Title: COPG1 (Coatomer subunit gamma) in Equus caballus

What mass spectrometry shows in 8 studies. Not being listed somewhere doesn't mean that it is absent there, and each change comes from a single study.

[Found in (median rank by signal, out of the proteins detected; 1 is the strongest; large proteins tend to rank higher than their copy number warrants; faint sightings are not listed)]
myofibroblasts; no. 290 of 3200 (1 study)
articular cartilage; no. 720 of 3000 (1 study)
yolk sac fluid; no. 370 of 660 (1 study)
synovial fluid; no. 440 of 670 (1 study)
dental pulp; no. 580 of 880 (1 study)
right atrium; no. 1400 of 4800 (1 study)
left atrium; no. 1400 of 4500 (1 study)
superficial digital flexor tendon; no. 1500 of 4600 (1 study)
common digital extensor tendon; no. 1400 of 3800 (1 study)
deep digital flexor tendon; no. 1400 of 3900 (1 study)
right ventricle; no. 1600 of 4600 (1 study)
endometrium; no. 1100 of 2000 (1 study)
left ventricle; no. 1600 of 4500 (1 study)